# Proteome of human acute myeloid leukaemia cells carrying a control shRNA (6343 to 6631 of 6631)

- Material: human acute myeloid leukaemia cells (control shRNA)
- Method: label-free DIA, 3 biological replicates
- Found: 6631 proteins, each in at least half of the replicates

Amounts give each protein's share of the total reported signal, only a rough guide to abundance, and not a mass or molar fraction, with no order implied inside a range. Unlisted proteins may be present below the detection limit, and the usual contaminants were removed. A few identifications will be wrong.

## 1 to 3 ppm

| gene name | protein |
| --- | --- |
| ABCA1 | Phospholipid-transporting ATPase ABCA1 |
| ABHD4 | (Lyso)-N-acylphosphatidylethanolamine lipase |
| ACAD11 | Acyl-CoA dehydrogenase family member 11 |
| ADARB1 | Double-stranded RNA-specific editase 1 |
| ADCK5 | Uncharacterized aarF domain-containing protein kinase 5 |
| AEBP2 | Zinc finger protein AEBP2 |
| AFMID | Kynurenine formamidase |
| AJUBA | LIM domain-containing protein ajuba |
| AKNA | Microtubule organization protein AKNA |
| AMFR | E3 ubiquitin-protein ligase AMFR |
| ANKRD11 | Ankyrin repeat domain-containing protein 11 |
| ANKRD46 | Ankyrin repeat domain-containing protein 46 |
| ANKRD49 | Ankyrin repeat domain-containing protein 49 |
| ANTXR1 | Anthrax toxin receptor 1 |
| AP1S3 | AP-1 complex subunit sigma-3 |
| APC | Adenomatous polyposis coli protein |
| AREL1 | Apoptosis-resistant E3 ubiquitin protein ligase 1 |
| ARHGAP32 | Rho GTPase-activating protein 32 |
| ARMC9 | LisH domain-containing protein ARMC9 |
| ASXL2 | Putative Polycomb group protein ASXL2 |
| ATAT1 | Alpha-tubulin N-acetyltransferase 1 |
| BCLAF3 | BCLAF1 and THRAP3 family member 3 |
| BICRA | BRD4-interacting chromatin-remodeling complex-associated protein |
| BRCA1 | Breast cancer type 1 susceptibility protein |
| BRD1 | Bromodomain-containing protein 1 |
| BSDC1 | BSD domain-containing protein 1 |
| BUB1B | Mitotic checkpoint serine/threonine-protein kinase BUB1 beta |
| C16orf87 | UPF0547 protein C16orf87 |
| CABLES2 | CDK5 and ABL1 enzyme substrate 2 |
| CAMKMT | Calmodulin-lysine N-methyltransferase |
| CCDC28A | Coiled-coil domain-containing protein 28A |
| CCDC71L | Coiled-coil domain-containing protein 71L |
| CCDC88B | Coiled-coil domain-containing protein 88B |
| CCDC92 | Coiled-coil domain-containing protein 92 |
| CD300A | CMRF35-like molecule 8 |
| CDK10 | Cyclin-dependent kinase 10 |
| CDK2AP1 | Cyclin-dependent kinase 2-associated protein 1 |
| CEP104 | Centrosomal protein of 104 kDa |
| CEP192 | Centrosomal protein of 192 kDa |
| CEP55 | Centrosomal protein of 55 kDa |
| CEP72 | Centrosomal protein of 72 kDa |
| CFAP418 | Cilia- and flagella-associated protein 418 |
| CIR1 | Corepressor interacting with RBPJ 1 |
| CLSTN1 | Calsyntenin-1 |
| CNNM2 | Metal transporter CNNM2 |
| COG3 | Conserved oligomeric Golgi complex subunit 3 |
| CRYL1 | Lambda-crystallin homolog |
| CTCF | Transcriptional repressor CTCF |
| CTSH | Pro-cathepsin H |
| CTTNBP2NL | CTTNBP2 N-terminal-like protein |
| DET1 | DET1 homolog |
| DIP2A | Disco-interacting protein 2 homolog A |
| DNAAF9 | Dynein axonemal assembly factor 9 |
| DNAJB2 | DnaJ homolog subfamily B member 2 |
| DNAJC16 | DnaJ homolog subfamily C member 16 |
| DNMBP | Dynamin-binding protein |
| DPYSL3 | Dihydropyrimidinase-related protein 3 |
| EDEM2 | ER degradation-enhancing alpha-mannosidase-like protein 2 |
| EGFL7 | Epidermal growth factor-like protein 7 |
| EOLA1/EOLA2 | Protein EOLA1 |
| EP400 | E1A-binding protein p400 |
| EPC1 | Enhancer of polycomb homolog 1 |
| EPHB4 | Ephrin type-B receptor 4 |
| EPS8L1 | Epidermal growth factor receptor kinase substrate 8-like protein 1 |
| ERCC6L | DNA excision repair protein ERCC-6-like |
| ERMAP | Erythroid membrane-associated protein |
| EXO1 | Exonuclease 1 |
| FADS3 | Fatty acid desaturase 3 |
| FAM20C | Extracellular serine/threonine protein kinase FAM20C |
| FAM234B | Protein FAM234B |
| FANCA | Fanconi anemia group A protein |
| FBXL8 | F-box/LRR-repeat protein 8 |
| FCHO2 | F-BAR domain only protein 2 |
| FEZ2 | Fasciculation and elongation protein zeta-2 |
| FHIP2B | FHF complex subunit HOOK-interacting protein 2B |
| FMNL2 | Formin-like protein 2 |
| FN3K | Fructosamine-3-kinase |
| FOSL2 | Fos-related antigen 2 |
| FRY | Protein furry homolog |
| FZD2 | Frizzled-2 |
| GAS7 | Growth arrest-specific protein 7 |
| GDPGP1 | GDP-D-glucose phosphorylase 1 |
| GPANK1 | G patch domain and ankyrin repeat-containing protein 1 |
| GPATCH2L | G patch domain-containing protein 2-like |
| GRAMD1A | Protein Aster-A |
| GRK3 | G protein-coupled receptor kinase 3 |
| HDAC8 | Histone deacetylase 8 |
| ICE2 | Little elongation complex subunit 2 |
| IFT52 | Intraflagellar transport protein 52 homolog |
| IFT70A/IFT70B | Intraflagellar transport protein 70A |
| IFT88 | Intraflagellar transport protein 88 homolog |
| IL16 | Pro-interleukin-16 |
| INPP5F | Phosphatidylinositide phosphatase SAC2 |
| IQCB1 | IQ calmodulin-binding motif-containing protein 1 |
| ITGA6 | Integrin alpha-6 |
| ITM2B | Integral membrane protein 2B |
| ITPKB | Inositol-trisphosphate 3-kinase B |
| KAT6A | Histone acetyltransferase KAT6A |
| KATNAL1 | Katanin p60 ATPase-containing subunit A-like 1 |
| KCNA3 | Potassium voltage-gated channel subfamily A member 3 |
| KCNN4 | Intermediate conductance calcium-activated potassium channel protein 4 |
| KIF21B | Kinesin-like protein KIF21B |
| KLHL20 | Kelch-like protein 20 |
| KLHL8 | Kelch-like protein 8 |
| LMBRD1 | Lysosomal cobalamin transport escort protein LMBD1 |
| LRRC1 | Leucine-rich repeat-containing protein 1 |
| MBTPS1 | Membrane-bound transcription factor site-1 protease |
| MCF2L2 | Probable guanine nucleotide exchange factor MCF2L2 |
| MCRS1 | Microspherule protein 1 |
| MED13 | Mediator of RNA polymerase II transcription subunit 13 |
| MED8 | Mediator of RNA polymerase II transcription subunit 8 |
| METTL18 | Histidine protein methyltransferase 1 homolog |
| MEX3D | RNA-binding protein MEX3D |
| MIER3 | Mesoderm induction early response protein 3 |
| MLH3 | DNA mismatch repair protein Mlh3 |
| MMP2 | 72 kDa type IV collagenase |
| MOCS2 | Molybdopterin synthase catalytic subunit |
| MPHOSPH9 | M-phase phosphoprotein 9 |
| MROH1 | Maestro heat-like repeat-containing protein family member 1 |
| MTFR2 | Mitochondrial fission regulator 2 |
| MYO5A | Unconventional myosin-Va |
| MZT2A | Mitotic-spindle organizing protein 2A |
| N4BP2L2 | NEDD4-binding protein 2-like 2 |
| NAPB | Beta-soluble NSF attachment protein |
| NFRKB | Nuclear factor related to kappa-B-binding protein |
| NHSL2 | NHS-like protein 2 |
| NOPCHAP1 | NOP protein chaperone 1 |
| NUFIP1 | FMR1-interacting protein NUFIP1 |
| NYNRIN | Protein NYNRIN |
| OFD1 | Centriole and centriolar satellite protein OFD1 |
| OSCAR | Osteoclast-associated immunoglobulin-like receptor |
| OSMR | Oncostatin-M-specific receptor subunit beta |
| P2RX7 | P2X purinoceptor 7 |
| PALM | Paralemmin-1 |
| PARP2 | Poly [ADP-ribose] polymerase 2 |
| PEX26 | Peroxisome assembly protein 26 |
| PMS1 | PMS1 protein homolog 1 |
| POC5 | Centrosomal protein POC5 |
| POLG | DNA polymerase subunit gamma-1 |
| POLL | DNA polymerase lambda |
| POLR2D | DNA-directed RNA polymerase II subunit RPB4 |
| POMGNT1 | Protein O-linked-mannose beta-1,2-N-acetylglucosaminyltransferase 1 |
| PPP1R16A | Protein phosphatase 1 regulatory subunit 16A |
| PRKCE | Protein kinase C epsilon type |
| PTPMT1 | Phosphatidylglycerophosphatase and protein-tyrosine phosphatase 1 |
| PTPRK | Receptor-type tyrosine-protein phosphatase kappa |
| RABEP2 | Rab GTPase-binding effector protein 2 |
| RAD51B | DNA repair protein RAD51 homolog 2 |
| RAD51D | DNA repair protein RAD51 homolog 4 |
| RAI14 | Ankycorbin |
| RALGAPA1 | Ral GTPase-activating protein subunit alpha-1 |
| RC3H2 | Roquin-2 |
| REEP3 | Receptor expression-enhancing protein 3 |
| REXO1 | RNA exonuclease 1 homolog |
| RFWD3 | E3 ubiquitin-protein ligase RFWD3 |
| RMI1 | RecQ-mediated genome instability protein 1 |
| RNASE4 | Ribonuclease 4 |
| RNF149 | E3 ubiquitin-protein ligase RNF149 |
| RNF2 | E3 ubiquitin-protein ligase RING2 |
| RPS6KC1 | Ribosomal protein S6 kinase delta-1 |
| RUFY3 | Protein RUFY3 |
| SAMD4B | Protein Smaug homolog 2 |
| SAV1 | Protein salvador homolog 1 |
| SECISBP2L | Selenocysteine insertion sequence-binding protein 2-like |
| SIN3B | Paired amphipathic helix protein Sin3b |
| SIPA1L3 | Signal-induced proliferation-associated 1-like protein 3 |
| SKA2 | Spindle and kinetochore-associated protein 2 |
| SLC25A33 | Solute carrier family 25 member 33 |
| SLC35B3 | Adenosine 3'-phospho 5'-phosphosulfate transporter 2 |
| SLC38A10 | Solute carrier family 38 member 10 |
| SLC39A14 | Metal cation symporter ZIP14 |
| SLC6A6 | Sodium- and chloride-dependent taurine transporter |
| SLFN5 | Schlafen family member 5 |
| SNAPC1 | snRNA-activating protein complex subunit 1 |
| SNAPC3 | snRNA-activating protein complex subunit 3 |
| SP4 | Transcription factor Sp4 |
| SS18L1 | Calcium-responsive transactivator |
| STIM2 | Stromal interaction molecule 2 |
| SULF2 | Extracellular sulfatase Sulf-2 |
| SZT2 | KICSTOR complex protein SZT2 |
| TADA1 | Transcriptional adapter 1 |
| TAF6L | TAF6-like RNA polymerase II p300/CBP-associated factor-associated factor 65 kDa subunit 6L |
| TBC1D12 | TBC1 domain family member 12 |
| TBC1D7 | TBC1 domain family member 7 |
| TCEAL5/TCEAL6/TCEAL3 | Transcription elongation factor A protein-like 5 |
| TFPT | TCF3 fusion partner |
| THAP12 | 52 kDa repressor of the inhibitor of the protein kinase |
| THAP4 | Peroxynitrite isomerase THAP4 |
| THBS1 | Thrombospondin-1 |
| TMCC1 | Transmembrane and coiled-coil domains protein 1 |
| TMEM248 | Transmembrane protein 248 |
| TMEM59 | Transmembrane protein 59 |
| TMEM94 | Transmembrane protein 94 |
| TNFSF9 | Tumor necrosis factor ligand superfamily member 9 |
| TOM1L2 | TOM1-like protein 2 |
| TPST2 | Protein-tyrosine sulfotransferase 2 |
| TRPC4AP | Short transient receptor potential channel 4-associated protein |
| TSC22D2 | TSC22 domain family protein 2 |
| TTF2 | Transcription termination factor 2 |
| UBE2J2 | Ubiquitin-conjugating enzyme E2 J2 |
| UBXN8 | UBX domain-containing protein 8 |
| ULK1 | Serine/threonine-protein kinase ULK1 |
| UNC5C | Netrin receptor UNC5C |
| USP38 | Ubiquitin carboxyl-terminal hydrolase 38 |
| VPS54 | Vacuolar protein sorting-associated protein 54 |
| WFS1 | Wolframin |
| WHR1 | Winged helix repair factor 1 |
| ZDHHC6 | Palmitoyltransferase ZDHHC6 |
| ZFAND3 | AN1-type zinc finger protein 3 |
| ZFP36L1 | mRNA decay activator protein ZFP36L1 |
| ZFYVE26 | Zinc finger FYVE domain-containing protein 26 |
| ZIC2 | Zinc finger protein ZIC 2 |
| ZKSCAN1 | Zinc finger protein with KRAB and SCAN domains 1 |
| ZMYM1 | Zinc finger MYM-type protein 1 |
| ZNF124 | Zinc finger protein 124 |
| ZNF217 | Zinc finger protein 217 |
| ZNF460 | Zinc finger protein 460 |
| ZNF507 | Zinc finger protein 507 |
| ZNF562 | Zinc finger protein 562 |
| ZNF592 | Zinc finger protein 592 |
| ZNF629 | Zinc finger protein 629 |
| ZNF687 | Zinc finger protein 687 |
| ZNHIT1 | Zinc finger HIT domain-containing protein 1 |

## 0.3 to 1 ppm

| gene name | description |
| --- | --- |
| AKAP11 | A-kinase anchor protein 11 |
| ANKRD12 | Ankyrin repeat domain-containing protein 12 |
| ANKRD52 | Serine/threonine-protein phosphatase 6 regulatory ankyrin repeat subunit C |
| ARL13B | ADP-ribosylation factor-like protein 13B |
| ASNSD1 | Asparagine synthetase domain-containing protein 1 |
| ASTE1 | Single-strand DNA endonuclease ASTE1 |
| BARD1 | BRCA1-associated RING domain protein 1 |
| BTBD9 | BTB/POZ domain-containing protein 9 |
| CHST13 | Carbohydrate sulfotransferase 13 |
| DHX58 | ATP-dependent RNA helicase DHX58 |
| ECE1 | Endothelin-converting enzyme 1 |
| EHMT1 | Histone-lysine N-methyltransferase EHMT1 |
| EIF2AK3 | Eukaryotic translation initiation factor 2-alpha kinase 3 |
| ETV3 | ETS translocation variant 3 |
| EVI5L | EVI5-like protein |
| GTDC1 | tRNA-queuosine alpha-mannosyltransferase |
| HNRNPA1L2 | Heterogeneous nuclear ribonucleoprotein A1-like 2 |
| ICAM5 | Intercellular adhesion molecule 5 |
| LRFN1 | Leucine-rich repeat and fibronectin type III domain-containing protein 1 |
| LRIF1 | Ligand-dependent nuclear receptor-interacting factor 1 |
| LTO1 | Protein LTO1 homolog |
| MANBAL | Protein MANBAL |
| MAP3K11 | Mitogen-activated protein kinase kinase kinase 11 |
| MKX | Homeobox protein Mohawk |
| MTF1 | Metal regulatory transcription factor 1 |
| MTMR4 | Phosphatidylinositol-3,5-bisphosphate 3-phosphatase MTMR4 |
| MYO9A | Unconventional myosin-IXa |
| NBEAL1 | Neurobeachin-like protein 1 |
| NHEJ1 | Non-homologous end-joining factor 1 |
| NRP1 | Neuropilin-1 |
| PEX5 | Peroxisomal targeting signal 1 receptor |
| PKD2 | Polycystin-2 |
| POMT1 | Protein O-mannosyl-transferase 1 |
| PPP1R35 | Protein phosphatase 1 regulatory subunit 35 |
| RANBP6 | Ran-binding protein 6 |
| RARA | Retinoic acid receptor alpha |
| RESF1 | Retroelement silencing factor 1 |
| RIC1 | Guanine nucleotide exchange factor subunit RIC1 |
| SCAI | Protein SCAI |
| SLC2A4 | Solute carrier family 2, facilitated glucose transporter member 4 |
| SLC31A1 | High affinity copper uptake protein 1 |
| SLC66A2 | Solute carrier family 66 member 2 |
| SMPD1 | Sphingomyelin phosphodiesterase |
| SNX21 | Sorting nexin-21 |
| SPIRE2 | Protein spire homolog 2 |
| SREBF2 | Sterol regulatory element-binding protein 2 |
| STMN3 | Stathmin-3 |
| TCEA2 | Transcription elongation factor A protein 2 |
| TENT4B | Terminal nucleotidyltransferase 4B |
| TGFBI | Transforming growth factor-beta-induced protein ig-h3 |
| TNIP2 | TNFAIP3-interacting protein 2 |
| TRIO | Triple functional domain protein |
| USP33 | Ubiquitin carboxyl-terminal hydrolase 33 |
| USP46 | Ubiquitin carboxyl-terminal hydrolase 46 |
| WDR25 | WD repeat-containing protein 25 |
| WLS | Protein wntless homolog |
| ZNF141 | Zinc finger protein 141 |
| ZNF264 | Zinc finger protein 264 |
| ZNF358 | Zinc finger protein 358 |
| ZNF384 | Zinc finger protein 384 |
| ZNF444 | Zinc finger protein 444 |
| ZNF639 | Zinc finger protein 639 |
| ZNF773 | Zinc finger protein 773 |
| ZNF852 | Zinc finger protein 852 |

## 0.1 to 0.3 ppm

| symbol | name |
| --- | --- |
| ANTXR2 | Anthrax toxin receptor 2 |
| ING1 | Inhibitor of growth protein 1 |